**Equus caballus SGCD, sarcoglycan, delta (35kDa dystrophin-associated glycoprotein)**

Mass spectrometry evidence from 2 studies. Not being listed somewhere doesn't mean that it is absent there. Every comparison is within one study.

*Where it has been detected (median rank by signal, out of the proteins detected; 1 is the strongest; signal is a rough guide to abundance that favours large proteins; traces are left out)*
left ventricle; rank 470 of 4500 (1 study)
right ventricle; rank 510 of 4600 (1 study)
right atrium; rank 580 of 4800 (1 study)
left atrium; rank 1000 of 3500 (2 studies, 530 to 1500)